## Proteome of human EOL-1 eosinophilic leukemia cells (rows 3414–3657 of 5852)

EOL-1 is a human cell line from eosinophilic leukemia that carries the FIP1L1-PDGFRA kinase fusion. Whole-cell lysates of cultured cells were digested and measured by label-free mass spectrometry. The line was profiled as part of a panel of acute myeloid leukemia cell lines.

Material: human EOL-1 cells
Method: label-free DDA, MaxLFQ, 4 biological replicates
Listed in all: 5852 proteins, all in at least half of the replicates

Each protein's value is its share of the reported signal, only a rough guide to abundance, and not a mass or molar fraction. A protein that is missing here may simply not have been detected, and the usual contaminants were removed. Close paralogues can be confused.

| Gene | Protein | Amount (ppm) | Detected in |
| --- | --- | --- | --- |
| XRCC4 | DNA repair protein XRCC4 | 24 | 4/4 |
| NEU1 | Sialidase-1 | 24 | 4/4 |
| PEA15 | Astrocytic phosphoprotein PEA-15 | 24 | 4/4 |
| ZGPAT | Zinc finger CCCH-type with G patch domain-containing protein | 24 | 4/4 |
| STX12 | Syntaxin-12 | 24 | 4/4 |
| DOP1B | Protein DOP1B | 24 | 4/4 |
| FAM32A | Protein FAM32A | 24 | 4/4 |
| EMC8 | ER membrane protein complex subunit 8 | 24 | 4/4 |
| MT-CO3 | Cytochrome c oxidase subunit 3 | 24 | 4/4 |
| HSP90AB4P | Putative heat shock protein HSP 90-beta 4 | 24 | 4/4 |
| ELMOD2 | ELMO domain-containing protein 2 | 24 | 4/4 |
| FN3KRP | Ketosamine-3-kinase | 24 | 4/4 |
| ACTR10 | Actin-related protein 10 | 24 | 4/4 |
| SLC35B2 | Adenosine 3'-phospho 5'-phosphosulfate transporter 1 | 24 | 4/4 |
| ZNF318 | Zinc finger protein 318 | 24 | 4/4 |
| VPS51 | Vacuolar protein sorting-associated protein 51 homolog | 24 | 4/4 |
| UBXN6 | UBX domain-containing protein 6 | 24 | 4/4 |
| PCCB | Propionyl-CoA carboxylase beta chain, mitochondrial | 24 | 4/4 |
| CD59 | CD59 glycoprotein | 24 | 4/4 |
| ZNF148 | Zinc finger protein 148 | 24 | 4/4 |
| MRPS24 | Small ribosomal subunit protein uS3m | 24 | 4/4 |
| YDJC | Carbohydrate deacetylase | 24 | 4/4 |
| SLMAP | Sarcolemmal membrane-associated protein | 24 | 4/4 |
| NIPSNAP1 | Protein NipSnap homolog 1 | 24 | 4/4 |
| RABL3 | Rab-like protein 3 | 24 | 4/4 |
| CCDC51 | Mitochondrial potassium channel | 23 | 4/4 |
| CDK7 | Cyclin-dependent kinase 7 | 23 | 4/4 |
| CCS | Copper chaperone for superoxide dismutase | 23 | 4/4 |
| DCTN4 | Dynactin subunit 4 | 23 | 4/4 |
| PHAX | Phosphorylated adapter RNA export protein | 23 | 4/4 |
| CXorf38 | Uncharacterized protein CXorf38 | 23 | 4/4 |
| SQLE | Squalene monooxygenase | 23 | 4/4 |
| EIF4E2 | Eukaryotic translation initiation factor 4E type 2 | 23 | 4/4 |
| MYO5A | Unconventional myosin-Va | 23 | 4/4 |
| LRRC58 | Leucine-rich repeat-containing protein 58 | 23 | 4/4 |
| PPP6R2 | Serine/threonine-protein phosphatase 6 regulatory subunit 2 | 23 | 4/4 |
| SMN1 | Survival motor neuron protein | 23 | 4/4 |
| ACYP1 | Acylphosphatase-1 | 23 | 4/4 |
| DOK2 | Docking protein 2 | 23 | 4/4 |
| IMP3 | U3 small nucleolar ribonucleoprotein protein IMP3 | 23 | 4/4 |
| ASAP1 | Arf-GAP with SH3 domain, ANK repeat and PH domain-containing protein 1 | 23 | 4/4 |
| APIP | Methylthioribulose-1-phosphate dehydratase | 23 | 4/4 |
| RRAGC | Ras-related GTP-binding protein C | 23 | 4/4 |
| OS9 | Protein OS-9 | 23 | 4/4 |
| POLR2G | DNA-directed RNA polymerase II subunit RPB7 | 23 | 4/4 |
| HIKESHI | Protein Hikeshi | 23 | 4/4 |
| GTF2H2/GTF2H2C | General transcription factor IIH subunit 2 | 23 | 4/4 |
| PNPLA6 | Patatin-like phospholipase domain-containing protein 6 | 23 | 4/4 |
| MAK16 | Protein MAK16 homolog | 23 | 4/4 |
| FAHD1 | Oxaloacetate tautomerase FAHD1, mitochondrial | 23 | 4/4 |
| PPFIA1 | Liprin-alpha-1 | 23 | 4/4 |
| FANCD2 | Fanconi anemia group D2 protein | 23 | 4/4 |
| L2HGDH | L-2-hydroxyglutarate dehydrogenase, mitochondrial | 23 | 4/4 |
| CHLSN | Protein cholesin | 23 | 4/4 |
| POLR1F | DNA-directed RNA polymerase I subunit RPA43 | 23 | 4/4 |
| NDC1 | Nucleoporin NDC1 | 23 | 4/4 |
| LARP4 | La-related protein 4 | 23 | 4/4 |
| COA4 | Cytochrome c oxidase assembly factor 4 homolog, mitochondrial | 23 | 4/4 |
| OSBPL3 | Oxysterol-binding protein-related protein 3 | 23 | 4/4 |
| JPH1 | Junctophilin-1 | 23 | 4/4 |
| GRAMD4 | GRAM domain-containing protein 4 | 23 | 4/4 |
| USP36 | Ubiquitin carboxyl-terminal hydrolase 36 | 23 | 4/4 |
| KAT8 | Histone acetyltransferase KAT8 | 23 | 4/4 |
| LSM14B | Protein LSM14 homolog B | 23 | 4/4 |
| MAX | Protein max | 23 | 4/4 |
| FUCA2 | Plasma alpha-L-fucosidase | 23 | 4/4 |
| SMARCD1 | SWI/SNF-related matrix-associated actin-dependent regulator of chromatin subfamily D member 1 | 23 | 4/4 |
| STK11IP | Serine/threonine-protein kinase 11-interacting protein | 23 | 4/4 |
| ANKRD13A | Ankyrin repeat domain-containing protein 13A | 23 | 4/4 |
| MFF | Mitochondrial fission factor | 23 | 4/4 |
| TRIM26 | Tripartite motif-containing protein 26 | 23 | 4/4 |
| SUMF2 | Inactive C-alpha-formylglycine-generating enzyme 2 | 23 | 4/4 |
| RPP38 | Ribonuclease P protein subunit p38 | 23 | 4/4 |
| REEP5 | Receptor expression-enhancing protein 5 | 23 | 4/4 |
| FHIP2A | FHF complex subunit HOOK interacting protein 2A | 23 | 4/4 |
| MYD88 | Myeloid differentiation primary response protein MyD88 | 23 | 4/4 |
| INTS7 | Integrator complex subunit 7 | 23 | 4/4 |
| TBXAS1 | Thromboxane-A synthase | 23 | 4/4 |
| COMMD8 | COMM domain-containing protein 8 | 23 | 4/4 |
| WDR44 | WD repeat-containing protein 44 | 23 | 4/4 |
| LAGE3 | EKC/KEOPS complex subunit LAGE3 | 23 | 4/4 |
| MORC2 | ATPase MORC2 | 23 | 4/4 |
| PSMG2 | Proteasome assembly chaperone 2 | 23 | 4/4 |
| SURF6 | Surfeit locus protein 6 | 23 | 4/4 |
| MAPRE2 | Microtubule-associated protein RP/EB family member 2 | 23 | 4/4 |
| RIMOC1 | RAB7A-interacting MON1-CCZ1 complex subunit 1 | 23 | 4/4 |
| ELMO2 | Engulfment and cell motility protein 2 | 23 | 4/4 |
| DDX31 | ATP-dependent DNA helicase DDX31 | 23 | 4/4 |
| DERL1 | Derlin-1 | 23 | 4/4 |
| OSBPL9 | Oxysterol-binding protein-related protein 9 | 23 | 4/4 |
| MVD | Diphosphomevalonate decarboxylase | 23 | 4/4 |
| COPS7A | COP9 signalosome complex subunit 7a | 23 | 4/4 |
| ANAPC2 | Anaphase-promoting complex subunit 2 | 23 | 4/4 |
| REEP4 | Receptor expression-enhancing protein 4 | 23 | 4/4 |
| AVEN | Cell death regulator Aven | 23 | 4/4 |
| INCENP | Inner centromere protein | 23 | 4/4 |
| SYNRG | Synergin gamma | 23 | 4/4 |
| CAMK2G | Calcium/calmodulin-dependent protein kinase type II subunit gamma | 23 | 4/4 |
| FAM3C | Protein FAM3C | 22 | 4/4 |
| SIRT2 | NAD-dependent protein deacetylase sirtuin-2 | 22 | 4/4 |
| STXBP5 | Syntaxin-binding protein 5 | 22 | 4/4 |
| PTEN | Phosphatidylinositol 3,4,5-trisphosphate 3-phosphatase and dual-specificity protein phosphatase PTEN | 22 | 4/4 |
| PRPSAP1 | Phosphoribosyl pyrophosphate synthase-associated protein 1 | 22 | 4/4 |
| BRD8 | Bromodomain-containing protein 8 | 22 | 4/4 |
| COA7 | Cytochrome c oxidase assembly factor 7 | 22 | 4/4 |
| CKS1B | Cyclin-dependent kinases regulatory subunit 1 | 22 | 4/4 |
| CD36 | Platelet glycoprotein 4 | 22 | 4/4 |
| BCKDHB | 2-oxoisovalerate dehydrogenase subunit beta, mitochondrial | 22 | 4/4 |
| GOLPH3L | Golgi phosphoprotein 3-like | 22 | 4/4 |
| CEP43 | Centrosomal protein 43 | 22 | 4/4 |
| TPMT | Thiopurine S-methyltransferase | 22 | 4/4 |
| HMGCL | Hydroxymethylglutaryl-CoA lyase, mitochondrial | 22 | 4/4 |
| SZRD1 | SUZ RNA-binding domain-containing | 22 | 4/4 |
| DNAJC10 | DnaJ homolog subfamily C member 10 | 22 | 4/4 |
| TOR1A | Torsin-1A | 22 | 4/4 |
| ARFGEF2 | Brefeldin A-inhibited guanine nucleotide-exchange protein 2 | 22 | 4/4 |
| SMC6 | Structural maintenance of chromosomes protein 6 | 22 | 4/4 |
| CHD7 | Chromodomain-helicase-DNA-binding protein 7 | 22 | 4/4 |
| UBFD1 | Ubiquitin domain-containing protein UBFD1 | 22 | 4/4 |
| MRPL18 | Large ribosomal subunit protein uL18m | 22 | 4/4 |
| TRAPPC11 | Trafficking protein particle complex subunit 11 | 22 | 4/4 |
| AAGAB | Alpha- and gamma-adaptin-binding protein p34 | 22 | 4/4 |
| CCDC97 | Coiled-coil domain-containing protein 97 | 22 | 4/4 |
| PPP4R3B | Serine/threonine-protein phosphatase 4 regulatory subunit 3B | 22 | 4/4 |
| CCDC88C | Protein Daple | 22 | 4/4 |
| UBE2R2 | Ubiquitin-conjugating enzyme E2 R2 | 22 | 4/4 |
| ERI1 | 3'-5' exoribonuclease 1 | 22 | 4/4 |
| TTK | Dual specificity protein kinase TTK | 22 | 4/4 |
| SPAST | Spastin | 22 | 4/4 |
| TRABD | TraB domain-containing protein | 22 | 4/4 |
| MRPL54 | Large ribosomal subunit protein mL54 | 22 | 4/4 |
| TUBGCP4 | Gamma-tubulin complex component 4 | 22 | 4/4 |
| STK38 | Serine/threonine-protein kinase 38 | 22 | 4/4 |
| KDSR | 3-ketodihydrosphingosine reductase | 22 | 4/4 |
| WDR76 | WD repeat-containing protein 76 | 22 | 4/4 |
| MYADM | Myeloid-associated differentiation marker | 22 | 4/4 |
| SORL1 | Sortilin-related receptor | 22 | 4/4 |
| LNPK | Endoplasmic reticulum junction formation protein lunapark | 22 | 4/4 |
| DTX3L | E3 ubiquitin-protein ligase DTX3L | 22 | 4/4 |
| UQCC2 | Ubiquinol-cytochrome c reductase complex assembly factor 2 | 22 | 4/4 |
| MBLAC2 | Acyl-coenzyme A thioesterase MBLAC2 | 22 | 4/4 |
| UBE2A | Ubiquitin-conjugating enzyme E2 A | 22 | 4/4 |
| FASTKD5 | FAST kinase domain-containing protein 5, mitochondrial | 22 | 4/4 |
| VTI1B | Vesicle transport through interaction with t-SNAREs homolog 1B | 22 | 4/4 |
| KGD4 | Alpha-ketoglutarate dehydrogenase component 4 | 22 | 4/4 |
| PATL1 | Protein PAT1 homolog 1 | 22 | 4/4 |
| SPOUT1 | 28S rRNA (uridine-N(3))-methyltransferase | 22 | 4/4 |
| POGLUT1 | Protein O-glucosyltransferase 1 | 22 | 4/4 |
| ACBD6 | Acyl-CoA-binding domain-containing protein 6 | 22 | 4/4 |
| TOX4 | TOX high mobility group box family member 4 | 22 | 4/4 |
| CLTCL1 | Clathrin heavy chain 2 | 22 | 3/4 |
| GCFC2 | Intron Large complex component GCFC2 | 22 | 4/4 |
| RBIS | Ribosomal biogenesis factor | 22 | 4/4 |
| LGALS3BP | Galectin-3-binding protein | 22 | 4/4 |
| YEATS4 | YEATS domain-containing protein 4 | 22 | 4/4 |
| MANBA | Beta-mannosidase | 22 | 4/4 |
| SAMD1 | Sterile alpha motif domain-containing protein 1 | 22 | 4/4 |
| TOE1 | Target of EGR1 protein 1 | 21 | 4/4 |
| RPS6KB1 | Ribosomal protein S6 kinase beta-1 | 21 | 4/4 |
| SLC39A11 | Zinc transporter ZIP11 | 21 | 4/4 |
| EIPR1 | EARP and GARP complex-interacting protein 1 | 21 | 4/4 |
| RABGAP1 | Rab GTPase-activating protein 1 | 21 | 4/4 |
| TAF6 | Transcription initiation factor TFIID subunit 6 | 21 | 4/4 |
| EMC7 | Endoplasmic reticulum membrane protein complex subunit 7 | 21 | 4/4 |
| DNAJC17 | DnaJ homolog subfamily C member 17 | 21 | 4/4 |
| TMT1B | Thiol S-methyltransferase TMT1B | 21 | 4/4 |
| NTMT1 | N-terminal Xaa-Pro-Lys N-methyltransferase 1 | 21 | 4/4 |
| CDAN1 | Codanin-1 | 21 | 4/4 |
| MED14 | Mediator of RNA polymerase II transcription subunit 14 | 21 | 4/4 |
| SP1 | Transcription factor Sp1 | 21 | 4/4 |
| MPHOSPH8 | M-phase phosphoprotein 8 | 21 | 4/4 |
| RAB5A | Ras-related protein Rab-5A | 21 | 4/4 |
| NSUN4 | 5-cytosine rRNA methyltransferase NSUN4 | 21 | 4/4 |
| TOMM7 | Mitochondrial import receptor subunit TOM7 homolog | 21 | 4/4 |
| RTN1 | Reticulon-1 | 21 | 4/4 |
| ELL | RNA polymerase II elongation factor ELL | 21 | 4/4 |
| STK24 | Serine/threonine-protein kinase 24 | 21 | 4/4 |
| NDUFAF3 | NADH dehydrogenase [ubiquinone] 1 alpha subcomplex assembly factor 3 | 21 | 4/4 |
| ORC4 | Origin recognition complex subunit 4 | 21 | 4/4 |
| SDHC | Succinate dehydrogenase cytochrome b560 subunit, mitochondrial | 21 | 4/4 |
| LCLAT1 | Lysocardiolipin acyltransferase 1 | 21 | 4/4 |
| GHITM | Growth hormone-inducible transmembrane protein | 21 | 4/4 |
| CD47 | Leukocyte surface antigen CD47 | 21 | 3/4 |
| AAR2 | Protein AAR2 homolog | 21 | 4/4 |
| SLC4A2 | Anion exchange protein 2 | 21 | 4/4 |
| KIF20B | Kinesin-like protein KIF20B | 21 | 4/4 |
| PITPNC1 | Cytoplasmic phosphatidylinositol transfer protein 1 | 21 | 4/4 |
| BECN1 | Beclin-1 | 21 | 4/4 |
| FIBP | Acidic fibroblast growth factor intracellular-binding protein | 21 | 4/4 |
| CCZ1/CCZ1B | Vacuolar fusion protein CCZ1 homolog | 21 | 4/4 |
| MED17 | Mediator of RNA polymerase II transcription subunit 17 | 21 | 4/4 |
| ZFAND1 | AN1-type zinc finger protein 1 | 21 | 4/4 |
| PCIF1 | mRNA (2'-O-methyladenosine-N(6)-)-methyltransferase | 21 | 4/4 |
| CIAO3 | Cytosolic iron-sulfur assembly component 3 | 21 | 4/4 |
| SMYD5 | Protein-lysine N-trimethyltransferase SMYD5 | 21 | 4/4 |
| FNBP4 | Formin-binding protein 4 | 21 | 4/4 |
| LZTFL1 | Leucine zipper transcription factor-like protein 1 | 21 | 4/4 |
| UTP11 | Probable U3 small nucleolar RNA-associated protein 11 | 21 | 4/4 |
| CHTF18 | Chromosome transmission fidelity protein 18 homolog | 21 | 4/4 |
| ACOT2 | Acyl-coenzyme A thioesterase 2, mitochondrial | 21 | 4/4 |
| SCFD2 | Sec1 family domain-containing protein 2 | 21 | 4/4 |
| TRIM56 | E3 ubiquitin-protein ligase TRIM56 | 21 | 4/4 |
| MYO1C | Unconventional myosin-Ic | 21 | 4/4 |
| CD2BP2 | CD2 antigen cytoplasmic tail-binding protein 2 | 21 | 4/4 |
| MRPL16 | Large ribosomal subunit protein uL16m | 21 | 4/4 |
| INPP5B | Type II inositol 1,4,5-trisphosphate 5-phosphatase | 21 | 4/4 |
| PEX3 | Peroxisomal biogenesis factor 3 | 21 | 4/4 |
| NMRAL1 | NmrA-like family domain-containing protein 1 | 21 | 4/4 |
| UTP23 | rRNA-processing protein UTP23 homolog | 21 | 4/4 |
| PINX1 | PIN2/TERF1-interacting telomerase inhibitor 1 | 21 | 4/4 |
| SYF2 | Pre-mRNA-splicing factor SYF2 | 21 | 4/4 |
| NOP53 | Ribosome biogenesis protein NOP53 | 21 | 4/4 |
| ASCC1 | Activating signal cointegrator 1 complex subunit 1 | 21 | 4/4 |
| NIT1 | Deaminated glutathione amidase | 21 | 4/4 |
| MRPL27 | Large ribosomal subunit protein bL27m | 21 | 4/4 |
| NOP10 | H/ACA ribonucleoprotein complex subunit 3 | 21 | 4/4 |
| TLK2 | Serine/threonine-protein kinase tousled-like 2 | 21 | 4/4 |
| BRPF1 | Peregrin | 21 | 4/4 |
| LAMP5 | Lysosome-associated membrane glycoprotein 5 | 21 | 4/4 |
| CD82 | CD82 antigen | 21 | 4/4 |
| PDPR | Pyruvate dehydrogenase phosphatase regulatory subunit, mitochondrial | 21 | 4/4 |
| DMXL2 | DmX-like protein 2 | 21 | 4/4 |
| MCM3AP | Germinal-center associated nuclear protein | 21 | 4/4 |
| POLR3E | DNA-directed RNA polymerase III subunit RPC5 | 21 | 4/4 |
| SACS | Sacsin | 20 | 4/4 |
| NDUFA3 | NADH dehydrogenase [ubiquinone] 1 alpha subcomplex subunit 3 | 20 | 4/4 |
| NOA1 | Nitric oxide-associated protein 1 | 20 | 4/4 |
| LRWD1 | Leucine-rich repeat and WD repeat-containing protein 1 | 20 | 4/4 |
| NCAPG2 | Condensin-2 complex subunit G2 | 20 | 4/4 |
| SEC11C | Signal peptidase complex catalytic subunit SEC11C | 20 | 4/4 |
| NCF2 | Neutrophil cytosol factor 2 | 20 | 4/4 |
| CEP131 | Centrosomal protein of 131 kDa | 20 | 4/4 |
| TBC1D22A | TBC1 domain family member 22A | 20 | 4/4 |
| WASH3P/WASH2P/WASHC1 | Putative WAS protein family homolog 3 | 20 | 4/4 |
| MBD2 | Methyl-CpG-binding domain protein 2 | 20 | 4/4 |
| JAK1 | Tyrosine-protein kinase JAK1 | 20 | 4/4 |
| SHC1 | SHC-transforming protein 1 | 20 | 4/4 |
| PTER | N-acetyltaurine hydrolase | 20 | 4/4 |
| RBX1 | E3 ubiquitin-protein ligase RBX1 | 20 | 4/4 |
| GPALPP1 | GPALPP motifs-containing protein 1 | 20 | 4/4 |
| GSTM2 | Glutathione S-transferase Mu 2 | 20 | 4/4 |
| RRM2B | Ribonucleoside-diphosphate reductase subunit M2 B | 20 | 4/4 |
| CELF1 | CUGBP Elav-like family member 1 | 20 | 4/4 |
| TES | Testin | 20 | 4/4 |